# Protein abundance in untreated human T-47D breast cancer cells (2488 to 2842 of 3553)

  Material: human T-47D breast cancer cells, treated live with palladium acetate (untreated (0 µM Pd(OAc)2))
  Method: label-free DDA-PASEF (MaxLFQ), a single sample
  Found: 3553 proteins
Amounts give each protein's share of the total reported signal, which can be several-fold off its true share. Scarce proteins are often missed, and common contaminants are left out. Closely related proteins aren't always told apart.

| rank | gene name | protein name | amount (ppm) |
| --- | --- | --- | --- |
| 2488 | ARFGEF2 | Brefeldin A-inhibited guanine nucleotide-exchange protein 2 | 57 |
| 2489 | KPNA3 | Importin subunit alpha-4 | 57 |
| 2490 | CTPS1 | CTP synthase 1 | 57 |
| 2491 | NUDCD1 | NudC domain-containing protein 1 | 57 |
| 2492 | DCTN6 | Dynactin subunit 6 | 57 |
| 2493 | PTCD3 | Small ribosomal subunit protein mS39 | 57 |
| 2494 | MT-ND4 | NADH-ubiquinone oxidoreductase chain 4 | 57 |
| 2495 | MAP7 | Ensconsin | 57 |
| 2496 | NUP43 | Nucleoporin Nup43 | 57 |
| 2497 | AGRN | Agrin | 57 |
| 2498 | NMD3 | 60S ribosomal export protein NMD3 | 57 |
| 2499 | MON2 | Protein MON2 homolog | 57 |
| 2500 | COMMD10 | COMM domain-containing protein 10 | 57 |
| 2501 | SMARCB1 | SWI/SNF-related matrix-associated actin-dependent regulator of chromatin subfamily B member 1 | 57 |
| 2502 | NUP37 | Nucleoporin Nup37 | 57 |
| 2503 | HDAC2 | Histone deacetylase 2 | 57 |
| 2504 | IK | Protein Red | 57 |
| 2505 | PBXIP1 | Pre-B-cell leukemia transcription factor-interacting protein 1 | 57 |
| 2506 | NECAP2 | Adaptin ear-binding coat-associated protein 2 | 57 |
| 2507 | KIAA1217 | Sickle tail protein homolog | 57 |
| 2508 | ARL6IP4 | ADP-ribosylation factor-like protein 6-interacting protein 4 | 57 |
| 2509 | MCFD2 | Multiple coagulation factor deficiency protein 2 | 57 |
| 2510 | NUP153 | Nuclear pore complex protein Nup153 | 57 |
| 2511 | CPPED1 | Serine/threonine-protein phosphatase CPPED1 | 57 |
| 2512 | DHX29 | ATP-dependent RNA helicase DHX29 | 56 |
| 2513 | CDK9 | Cyclin-dependent kinase 9 | 56 |
| 2514 | HIP1 | Huntingtin-interacting protein 1 | 56 |
| 2515 | NELFA | Negative elongation factor A | 56 |
| 2516 | UBA3 | NEDD8-activating enzyme E1 catalytic subunit | 56 |
| 2517 | ATP2C1 | Calcium-transporting ATPase type 2C member 1 | 56 |
| 2518 | WASHC4 | WASH complex subunit 4 | 56 |
| 2519 | SSNA1 | Microtubule nucleation factor SSNA1 | 56 |
| 2520 | SLC25A22 | Mitochondrial glutamate carrier 1 | 56 |
| 2521 | PEPD | Xaa-Pro dipeptidase | 56 |
| 2522 | LRRFIP2 | Leucine-rich repeat flightless-interacting protein 2 | 56 |
| 2523 | CSNK2A2 | Casein kinase II subunit alpha' | 56 |
| 2524 | WFS1 | Wolframin | 56 |
| 2525 | DNMT1 | DNA (cytosine-5)-methyltransferase 1 | 56 |
| 2526 | TOR2A | Torsin-2A | 56 |
| 2527 | GCLM | Glutamate--cysteine ligase regulatory subunit | 56 |
| 2528 | NQO1 | NAD(P)H dehydrogenase [quinone] 1 | 56 |
| 2529 | MVK | Mevalonate kinase | 56 |
| 2530 | TUBA3C | Tubulin alpha-3C chain | 56 |
| 2531 | TRIP12 | E3 ubiquitin-protein ligase TRIP12 | 56 |
| 2532 | PHAX | Phosphorylated adapter RNA export protein | 56 |
| 2533 | UBR7 | Putative E3 ubiquitin-protein ligase UBR7 | 56 |
| 2534 | AP1S2 | AP-1 complex subunit sigma-2 | 56 |
| 2535 | C9orf78 | Splicing factor C9orf78 | 56 |
| 2536 | PPP2R5A | Serine/threonine-protein phosphatase 2A 56 kDa regulatory subunit alpha isoform | 56 |
| 2537 | GSK3B | Glycogen synthase kinase-3 beta | 56 |
| 2538 | PLCG1 | 1-phosphatidylinositol 4,5-bisphosphate phosphodiesterase gamma-1 | 55 |
| 2539 | TERF2IP | Telomeric repeat-binding factor 2-interacting protein 1 | 55 |
| 2540 | OSBPL9 | Oxysterol-binding protein-related protein 9 | 55 |
| 2541 | HMBS | Porphobilinogen deaminase | 55 |
| 2542 | GTF2F1 | General transcription factor IIF subunit 1 | 55 |
| 2543 | AGK | Acylglycerol kinase, mitochondrial | 55 |
| 2544 | CDK12 | Cyclin-dependent kinase 12 | 55 |
| 2545 | CDK11B | Cyclin-dependent kinase 11B | 55 |
| 2546 | ARMCX3 | Armadillo repeat-containing X-linked protein 3 | 55 |
| 2547 | SPG21 | Maspardin | 55 |
| 2548 | OGA | Protein O-GlcNAcase | 55 |
| 2549 | TFB2M | Dimethyladenosine transferase 2, mitochondrial | 55 |
| 2550 | EIF2B5 | Translation initiation factor eIF2B subunit epsilon | 55 |
| 2551 | INTS3 | Integrator complex subunit 3 | 55 |
| 2552 | AP2A2 | AP-2 complex subunit alpha-2 | 55 |
| 2553 | SRP19 | Signal recognition particle 19 kDa protein | 55 |
| 2554 | TBC1D23 | TBC1 domain family member 23 | 55 |
| 2555 | POP1 | Ribonucleases P/MRP protein subunit POP1 | 55 |
| 2556 | POLD2 | DNA polymerase delta subunit 2 | 55 |
| 2557 | NUSAP1 | Nucleolar and spindle-associated protein 1 | 55 |
| 2558 | STX12 | Syntaxin-12 | 55 |
| 2559 | IGFBP2 | Insulin-like growth factor-binding protein 2 | 55 |
| 2560 | MRPL52 | Large ribosomal subunit protein mL52 | 55 |
| 2561 | MICU2 | Calcium uptake protein 2, mitochondrial | 55 |
| 2562 | DEGS1 | Sphingolipid delta(4)-desaturase DES1 | 55 |
| 2563 | C8orf33 | UPF0488 protein C8orf33 | 54 |
| 2564 | GAN | Gigaxonin | 54 |
| 2565 | LYPLA2 | Acyl-protein thioesterase 2 | 54 |
| 2566 | MRPL42 | Large ribosomal subunit protein mL42 | 54 |
| 2567 | NOSIP | Nitric oxide synthase-interacting protein | 54 |
| 2568 | VPS37B | Vacuolar protein sorting-associated protein 37B | 54 |
| 2569 | ARFIP2 | Arfaptin-2 | 54 |
| 2570 | TBCC | Tubulin-specific chaperone C | 54 |
| 2571 | PSIP1 | PC4 and SFRS1-interacting protein | 54 |
| 2572 | GALNT6 | Polypeptide N-acetylgalactosaminyltransferase 6 | 54 |
| 2573 | UBE2T | Ubiquitin-conjugating enzyme E2 T | 54 |
| 2574 | CLPTM1L | Lipid scramblase CLPTM1L | 54 |
| 2575 | XRCC1 | DNA repair protein XRCC1 | 54 |
| 2576 | PANK4 | 4'-phosphopantetheine phosphatase | 54 |
| 2577 | MOCS2 | Molybdopterin synthase catalytic subunit | 54 |
| 2578 | VTI1B | Vesicle transport through interaction with t-SNAREs homolog 1B | 54 |
| 2579 | TRMT61A | tRNA (adenine(58)-N(1))-methyltransferase catalytic subunit TRMT61A | 54 |
| 2580 | PEX16 | Peroxisomal membrane protein PEX16 | 54 |
| 2581 | FIP1L1 | Pre-mRNA 3'-end-processing factor FIP1 | 54 |
| 2582 | UBA5 | Ubiquitin-like modifier-activating enzyme 5 | 54 |
| 2583 | PPM1A | Protein phosphatase 1A | 54 |
| 2584 | RNASEH2A | Ribonuclease H2 subunit A | 54 |
| 2585 | SNX27 | Sorting nexin-27 | 54 |
| 2586 | NUP88 | Nuclear pore complex protein Nup88 | 54 |
| 2587 | RHOT1 | Mitochondrial Rho GTPase 1 | 54 |
| 2588 | EPS8 | Epidermal growth factor receptor kinase substrate 8 | 54 |
| 2589 | LSG1 | Large subunit GTPase 1 homolog | 54 |
| 2590 | AACS | Acetoacetyl-CoA synthetase | 54 |
| 2591 | MB | Myoglobin | 54 |
| 2592 | CTR9 | RNA polymerase-associated protein CTR9 homolog | 53 |
| 2593 | SCAMP1 | Secretory carrier-associated membrane protein 1 | 53 |
| 2594 | LSM7 | U6 snRNA-associated Sm-like protein LSm7 | 53 |
| 2595 | KYAT3 | Kynurenine--oxoglutarate transaminase 3 | 53 |
| 2596 | STXBP3 | Syntaxin-binding protein 3 | 53 |
| 2597 | FHOD1 | FH1/FH2 domain-containing protein 1 | 53 |
| 2598 | VPS39 | Vam6/Vps39-like protein | 53 |
| 2599 | EIF2B3 | Translation initiation factor eIF2B subunit gamma | 53 |
| 2600 | NUP54 | Nucleoporin p54 | 53 |
| 2601 | RTKN | Rhotekin | 53 |
| 2602 | PSME3IP1 | PSME3-interacting protein | 53 |
| 2603 | CEBPZ | CCAAT/enhancer-binding protein zeta | 53 |
| 2604 | MRFAP1 | MORF4 family-associated protein 1 | 53 |
| 2605 | GATAD2B | Transcriptional repressor p66-beta | 53 |
| 2606 | MAN2A1 | Alpha-mannosidase 2 | 53 |
| 2607 | TRAPPC3 | Trafficking protein particle complex subunit 3 | 53 |
| 2608 | EXOSC10 | Exosome complex component 10 | 53 |
| 2609 | ATG4B | Cysteine protease ATG4B | 53 |
| 2610 | RAI14 | Ankycorbin | 53 |
| 2611 | BNIP1 | Vesicle transport protein SEC20 | 53 |
| 2612 | PDPR | Pyruvate dehydrogenase phosphatase regulatory subunit, mitochondrial | 53 |
| 2613 | PKN2 | Serine/threonine-protein kinase N2 | 53 |
| 2614 | PRORP | Mitochondrial ribonuclease P catalytic subunit | 53 |
| 2615 | TWF2 | Twinfilin-2 | 53 |
| 2616 | KIF21A | Kinesin-like protein KIF21A | 53 |
| 2617 | GJA1 | Gap junction alpha-1 protein | 53 |
| 2618 | GTF3C1 | General transcription factor 3C polypeptide 1 | 53 |
| 2619 | SEPTIN10 | Septin-10 | 53 |
| 2620 | C11orf68 | UPF0696 protein C11orf68 | 52 |
| 2621 | GTF2E1 | General transcription factor IIE subunit 1 | 52 |
| 2622 | CHCHD4 | Mitochondrial intermembrane space import and assembly protein 40 | 52 |
| 2623 | LMAN2L | VIP36-like protein | 52 |
| 2624 | PACSIN1 | Protein kinase C and casein kinase substrate in neurons protein 1 | 52 |
| 2625 | HSD17B8 | (3R)-3-hydroxyacyl-CoA dehydrogenase | 52 |
| 2626 | TPMT | Thiopurine S-methyltransferase | 52 |
| 2627 | DNAJC2 | DnaJ homolog subfamily C member 2 | 52 |
| 2628 | PSMG2 | Proteasome assembly chaperone 2 | 52 |
| 2629 | NFKB2 | Nuclear factor NF-kappa-B p100 subunit | 52 |
| 2630 | ME2 | NAD-dependent malic enzyme, mitochondrial | 52 |
| 2631 | DDR1 | Epithelial discoidin domain-containing receptor 1 | 52 |
| 2632 | MCAT | Malonyl-CoA-acyl carrier protein transacylase, mitochondrial | 52 |
| 2633 | PELP1 | Proline-, glutamic acid- and leucine-rich protein 1 | 52 |
| 2634 | TEX10 | Testis-expressed protein 10 | 52 |
| 2635 | SMARCA4 | SWI/SNF-related matrix-associated actin-dependent regulator of chromatin subfamily A member 4 | 52 |
| 2636 | AIF1L | Allograft inflammatory factor 1-like | 52 |
| 2637 | CMTR1 | Cap-specific mRNA (nucleoside-2'-O-)-methyltransferase 1 | 52 |
| 2638 | MEA1 | Male-enhanced antigen 1 | 52 |
| 2639 | RFC1 | Replication factor C subunit 1 | 52 |
| 2640 | SNRNP40 | U5 small nuclear ribonucleoprotein 40 kDa protein | 52 |
| 2641 | NUDT9 | ADP-ribose pyrophosphatase, mitochondrial | 52 |
| 2642 | C17orf75 | Protein Njmu-R1 | 52 |
| 2643 | IBA57 | Iron-sulfur cluster assembly factor IBA57, mitochondrial | 52 |
| 2644 | CHMP5 | Charged multivesicular body protein 5 | 52 |
| 2645 | POGZ | Pogo transposable element with ZNF domain | 52 |
| 2646 | FMR1 | Fragile X messenger ribonucleoprotein 1 | 51 |
| 2647 | ALG9 | Alpha-1,2-mannosyltransferase ALG9 | 51 |
| 2648 | HEXA | Beta-hexosaminidase subunit alpha | 51 |
| 2649 | GAK | Cyclin-G-associated kinase | 51 |
| 2650 | BUD23 | 18S rRNA (guanine-N(7))-methyltransferase | 51 |
| 2651 | WAPL | Wings apart-like protein homolog | 51 |
| 2652 | HS1BP3 | HCLS1-binding protein 3 | 51 |
| 2653 | RTF1 | RNA polymerase-associated protein RTF1 homolog | 51 |
| 2654 | SMPD4 | Sphingomyelin phosphodiesterase 4 | 51 |
| 2655 | ALG1 | Chitobiosyldiphosphodolichol beta-mannosyltransferase | 51 |
| 2656 | MED13L | Mediator of RNA polymerase II transcription subunit 13-like | 51 |
| 2657 | PBRM1 | Protein polybromo-1 | 51 |
| 2658 | QDPR | Dihydropteridine reductase | 51 |
| 2659 | THOC3 | THO complex subunit 3 | 51 |
| 2660 | POLDIP3 | Polymerase delta-interacting protein 3 | 51 |
| 2661 | SIL1 | Nucleotide exchange factor SIL1 | 51 |
| 2662 | RAB3GAP1 | Rab3 GTPase-activating protein catalytic subunit | 51 |
| 2663 | EIF2B4 | Translation initiation factor eIF2B subunit delta | 51 |
| 2664 | EXOC8 | Exocyst complex component 8 | 51 |
| 2665 | COMMD3 | COMM domain-containing protein 3 | 51 |
| 2666 | PRRC2B | Protein PRRC2B | 51 |
| 2667 | EXOC3 | Exocyst complex component 3 | 51 |
| 2668 | NHSL3 | NHS-like protein 3 | 51 |
| 2669 | GLT8D1 | Glycosyltransferase 8 domain-containing protein 1 | 51 |
| 2670 | ERAP1 | Endoplasmic reticulum aminopeptidase 1 | 51 |
| 2671 | KIAA2013 | Uncharacterized protein KIAA2013 | 51 |
| 2672 | LDHD | Probable D-lactate dehydrogenase, mitochondrial | 51 |
| 2673 | CETN2 | Centrin-2 | 51 |
| 2674 | ITPR3 | Inositol 1,4,5-trisphosphate-gated calcium channel ITPR3 | 50 |
| 2675 | NAPG | Gamma-soluble NSF attachment protein | 50 |
| 2676 | DNAJC11 | DnaJ homolog subfamily C member 11 | 50 |
| 2677 | MRPL3 | Large ribosomal subunit protein uL3m | 50 |
| 2678 | BLOC1S2 | Biogenesis of lysosome-related organelles complex 1 subunit 2 | 50 |
| 2679 | TPBG | Trophoblast glycoprotein | 50 |
| 2680 | BCKDHA | 2-oxoisovalerate dehydrogenase subunit alpha, mitochondrial | 50 |
| 2681 | NF1 | Neurofibromin | 50 |
| 2682 | KIF11 | Kinesin-like protein KIF11 | 50 |
| 2683 | GPHN | Gephyrin | 50 |
| 2684 | DDI2 | Protein DDI1 homolog 2 | 50 |
| 2685 | NCDN | Neurochondrin | 50 |
| 2686 | NEK9 | Serine/threonine-protein kinase Nek9 | 50 |
| 2687 | KIFC1 | Kinesin-like protein KIFC1 | 50 |
| 2688 | NAB2 | NGFI-A-binding protein 2 | 50 |
| 2689 | SNW1 | SNW domain-containing protein 1 | 50 |
| 2690 | CPSF2 | Cleavage and polyadenylation specificity factor subunit 2 | 50 |
| 2691 | FAM177A1 | Protein FAM177A1 | 50 |
| 2692 | THUMPD3 | tRNA (guanine(6)-N(2))-methyltransferase THUMP3 | 50 |
| 2693 | GNL1 | Guanine nucleotide-binding protein-like 1 | 50 |
| 2694 | PUS1 | Pseudouridylate synthase 1 homolog | 50 |
| 2695 | TXLNA | Alpha-taxilin | 50 |
| 2696 | PITPNB | Phosphatidylinositol transfer protein beta isoform | 50 |
| 2697 | PDIA5 | Protein disulfide-isomerase A5 | 50 |
| 2698 | CUTC | Copper homeostasis protein cutC homolog | 50 |
| 2699 | TIMMDC1 | Complex I assembly factor TIMMDC1, mitochondrial | 50 |
| 2700 | NDC1 | Nucleoporin NDC1 | 50 |
| 2701 | DHODH | Dihydroorotate dehydrogenase (quinone), mitochondrial | 50 |
| 2702 | LANCL2 | LanC-like protein 2 | 50 |
| 2703 | CBR3 | Carbonyl reductase [NADPH] 3 | 50 |
| 2704 | CCZ1B | Vacuolar fusion protein CCZ1 homolog B | 49 |
| 2705 | ABI1 | Abl interactor 1 | 49 |
| 2706 | AS3MT | Arsenite methyltransferase | 49 |
| 2707 | RRAGC | Ras-related GTP-binding protein C | 49 |
| 2708 | ZRANB2 | Zinc finger Ran-binding domain-containing protein 2 | 49 |
| 2709 | AGFG1 | Arf-GAP domain and FG repeat-containing protein 1 | 49 |
| 2710 | LMCD1 | LIM and cysteine-rich domains protein 1 | 49 |
| 2711 | GABARAPL2 | Gamma-aminobutyric acid receptor-associated protein-like 2 | 49 |
| 2712 | RAB32 | Ras-related protein Rab-32 | 49 |
| 2713 | TSEN15 | tRNA-splicing endonuclease subunit Sen15 | 49 |
| 2714 | CDC42EP4 | Cdc42 effector protein 4 | 49 |
| 2715 | DAGLB | Diacylglycerol lipase-beta | 49 |
| 2716 | MRPL14 | Large ribosomal subunit protein uL14m | 49 |
| 2717 | OCLN | Occludin | 49 |
| 2718 | RIMOC1 | RAB7A-interacting MON1-CCZ1 complex subunit 1 | 49 |
| 2719 | IFIT3 | Interferon-induced protein with tetratricopeptide repeats 3 | 49 |
| 2720 | ST3GAL4 | CMP-N-acetylneuraminate-beta-galactosamide-alpha-2,3-sialyltransferase 4 | 49 |
| 2721 | NUDT4 | Diphosphoinositol polyphosphate phosphohydrolase 2 | 49 |
| 2722 | PLA2G15 | Lysosomal phospholipase A and acyltransferase | 49 |
| 2723 | LLGL2 | LLGL scribble cell polarity complex component 2 | 49 |
| 2724 | MAP2K1 | Dual specificity mitogen-activated protein kinase kinase 1 | 49 |
| 2725 | CHDH | Choline dehydrogenase, mitochondrial | 49 |
| 2726 | EXOC4 | Exocyst complex component 4 | 49 |
| 2727 | NHERF2 | Na(+)/H(+) exchange regulatory cofactor NHE-RF2 | 49 |
| 2728 | NAA25 | N-alpha-acetyltransferase 25, NatB auxiliary subunit | 49 |
| 2729 | TTC19 | Tetratricopeptide repeat protein 19, mitochondrial | 49 |
| 2730 | NDUFAF4 | NADH dehydrogenase [ubiquinone] 1 alpha subcomplex assembly factor 4 | 49 |
| 2731 | PAPOLA | Poly(A) polymerase alpha | 49 |
| 2732 | ANAPC7 | Anaphase-promoting complex subunit 7 | 49 |
| 2733 | RRS1 | Ribosome biogenesis regulatory protein homolog | 49 |
| 2734 | ERI3 | ERI1 exoribonuclease 3 | 49 |
| 2735 | UBLCP1 | Ubiquitin-like domain-containing CTD phosphatase 1 | 49 |
| 2736 | AKAP8L | A-kinase anchor protein 8-like | 49 |
| 2737 | STX4 | Syntaxin-4 | 49 |
| 2738 | VPS33A | Vacuolar protein sorting-associated protein 33A | 49 |
| 2739 | MRPL18 | Large ribosomal subunit protein uL18m | 49 |
| 2740 | KITLG | Kit ligand | 49 |
| 2741 | NECTIN4 | Nectin-4 | 49 |
| 2742 | KLC2 | Kinesin light chain 2 | 49 |
| 2743 | OXR1 | Oxidation resistance protein 1 | 49 |
| 2744 | BCAR1 | Breast cancer anti-estrogen resistance protein 1 | 49 |
| 2745 | SKIC2 | Superkiller complex protein 2 | 49 |
| 2746 | YIPF6 | Protein YIPF6 | 49 |
| 2747 | SNX8 | Sorting nexin-8 | 49 |
| 2748 | GTPBP10 | GTP-binding protein 10 | 48 |
| 2749 | SIAE | Sialate O-acetylesterase | 48 |
| 2750 | RANBP3 | Ran-binding protein 3 | 48 |
| 2751 | IGF2BP2 | Insulin-like growth factor 2 mRNA-binding protein 2 | 48 |
| 2752 | CLMN | Calmin | 48 |
| 2753 | REPS2 | RalBP1-associated Eps domain-containing protein 2 | 48 |
| 2754 | DDX55 | ATP-dependent RNA helicase DDX55 | 48 |
| 2755 | OXA1L | Mitochondrial inner membrane protein OXA1L | 48 |
| 2756 | RPAP3 | RNA polymerase II-associated protein 3 | 48 |
| 2757 | POLR2C | DNA-directed RNA polymerase II subunit RPB3 | 48 |
| 2758 | CLIC6 | Chloride intracellular channel protein 6 | 48 |
| 2759 | NCAPD2 | Condensin complex subunit 1 | 48 |
| 2760 | ASH2L | Set1/Ash2 histone methyltransferase complex subunit ASH2 | 48 |
| 2761 | OTUD6B | Deubiquitinase OTUD6B | 48 |
| 2762 | PRRC2C | Protein PRRC2C | 48 |
| 2763 | GIGYF2 | GRB10-interacting GYF protein 2 | 48 |
| 2764 | RRM2B | Ribonucleoside-diphosphate reductase subunit M2 B | 48 |
| 2765 | DERL2 | Derlin-2 | 48 |
| 2766 | PRPF31 | U4/U6 small nuclear ribonucleoprotein Prp31 | 48 |
| 2767 | SDCBP | Syntenin-1 | 48 |
| 2768 | MARK2 | Serine/threonine-protein kinase MARK2 | 48 |
| 2769 | AHNAK2 | Protein AHNAK2 | 48 |
| 2770 | INF2 | Inverted formin-2 | 48 |
| 2771 | EIF2D | Eukaryotic translation initiation factor 2D | 48 |
| 2772 | LRRC57 | Leucine-rich repeat-containing protein 57 | 48 |
| 2773 | TRMT1L | tRNA (guanine(27)-N(2))-dimethyltransferase | 48 |
| 2774 | COQ9 | Ubiquinone biosynthesis protein COQ9, mitochondrial | 48 |
| 2775 | DNAJC19 | Mitochondrial import inner membrane translocase subunit TIM14 | 48 |
| 2776 | UBE2O | (E3-independent) E2 ubiquitin-conjugating enzyme | 48 |
| 2777 | CBX8 | Chromobox protein homolog 8 | 48 |
| 2778 | SH3GLB1 | Endophilin-B1 | 48 |
| 2779 | SEC23IP | SEC23-interacting protein | 48 |
| 2780 | LPP | Lipoma-preferred partner | 48 |
| 2781 | ARSA | Arylsulfatase A | 48 |
| 2782 | ATP6V0C | V-type proton ATPase 16 kDa proteolipid subunit c | 48 |
| 2783 | PPAT | Amidophosphoribosyltransferase | 47 |
| 2784 | EXOC5 | Exocyst complex component 5 | 47 |
| 2785 | B4GAT1 | Beta-1,4-glucuronyltransferase 1 | 47 |
| 2786 | MYADM | Myeloid-associated differentiation marker | 47 |
| 2787 | LARS2 | Leucine--tRNA ligase, mitochondrial | 47 |
| 2788 | IRGQ | Immunity-related GTPase family Q protein | 47 |
| 2789 | SMARCA1 | SWI/SNF-related matrix-associated actin-dependent regulator of chromatin subfamily A member 1 | 47 |
| 2790 | CLDN7 | Claudin-7 | 47 |
| 2791 | PALLD | Palladin | 47 |
| 2792 | DDX20 | Probable ATP-dependent RNA helicase DDX20 | 47 |
| 2793 | CLN5 | Bis(monoacylglycero)phosphate synthase CLN5 | 47 |
| 2794 | THOP1 | Thimet oligopeptidase | 47 |
| 2795 | HECTD1 | E3 ubiquitin-protein ligase HECTD1 | 47 |
| 2796 | MLYCD | Malonyl-CoA decarboxylase, mitochondrial | 47 |
| 2797 | RAB9A | Ras-related protein Rab-9A | 47 |
| 2798 | MPG | DNA-3-methyladenine glycosylase | 47 |
| 2799 | ATG7 | Ubiquitin-like modifier-activating enzyme ATG7 | 47 |
| 2800 | ZWINT | Outer kinetochore KNL1 complex subunit ZWINT | 47 |
| 2801 | LLPH | Protein LLP homolog | 47 |
| 2802 | EXOSC7 | Exosome complex component RRP42 | 47 |
| 2803 | TPP2 | Tripeptidyl-peptidase 2 | 47 |
| 2804 | RSRC2 | Arginine/serine-rich coiled-coil protein 2 | 47 |
| 2805 | RAB4A | Ras-related protein Rab-4A | 47 |
| 2806 | RABL6 | Rab-like protein 6 | 47 |
| 2807 | TOR3A | Torsin-3A | 47 |
| 2808 | INPPL1 | Phosphatidylinositol 3,4,5-trisphosphate 5-phosphatase 2 | 47 |
| 2809 | ACOT8 | Acyl-coenzyme A thioesterase 8 | 47 |
| 2810 | USP47 | Ubiquitin carboxyl-terminal hydrolase 47 | 47 |
| 2811 | PRC1 | Protein regulator of cytokinesis 1 | 47 |
| 2812 | UBR5 | E3 ubiquitin-protein ligase UBR5 | 47 |
| 2813 | MRPS2 | Small ribosomal subunit protein uS2m | 47 |
| 2814 | DFFA | DNA fragmentation factor subunit alpha | 47 |
| 2815 | NDUFA11 | NADH dehydrogenase [ubiquinone] 1 alpha subcomplex subunit 11 | 47 |
| 2816 | PIR | Pirin | 46 |
| 2817 | PPIL1 | Peptidyl-prolyl cis-trans isomerase-like 1 | 46 |
| 2818 | COQ5 | 2-methoxy-6-polyprenyl-1,4-benzoquinol methylase, mitochondrial | 46 |
| 2819 | ITGAV | Integrin alpha-V | 46 |
| 2820 | TBCD | Tubulin-specific chaperone D | 46 |
| 2821 | SEZ6L2 | Seizure 6-like protein 2 | 46 |
| 2822 | ROCK2 | Rho-associated protein kinase 2 | 46 |
| 2823 | CCNY | Cyclin-Y | 46 |
| 2824 | ZNF326 | DBIRD complex subunit ZNF326 | 46 |
| 2825 | QTRT1 | Queuine tRNA-ribosyltransferase catalytic subunit 1 | 46 |
| 2826 | THBS1 | Thrombospondin-1 | 46 |
| 2827 | CHMP6 | Charged multivesicular body protein 6 | 46 |
| 2828 | CDK7 | Cyclin-dependent kinase 7 | 46 |
| 2829 | MRPS6 | Small ribosomal subunit protein bS6m | 46 |
| 2830 | ARMC8 | Armadillo repeat-containing protein 8 | 46 |
| 2831 | LDAH | Lipid droplet-associated hydrolase | 46 |
| 2832 | HTATSF1 | 17S U2 SnRNP complex component HTATSF1 | 46 |
| 2833 | QRICH1 | Transcriptional regulator QRICH1 | 46 |
| 2834 | CDK4 | Cyclin-dependent kinase 4 | 46 |
| 2835 | AURKA | Aurora kinase A | 46 |
| 2836 | RMND1 | Required for meiotic nuclear division protein 1 homolog | 46 |
| 2837 | EXOSC8 | Exosome complex component RRP43 | 46 |
| 2838 | TEX264 | Testis-expressed protein 264 | 46 |
| 2839 | GLYR1 | Cytokine-like nuclear factor N-PAC | 46 |
| 2840 | TCAF1 | TRPM8 channel-associated factor 1 | 46 |
| 2841 | MRPS11 | Small ribosomal subunit protein uS11m | 46 |
| 2842 | MBNL1 | Muscleblind-like protein 1 | 46 |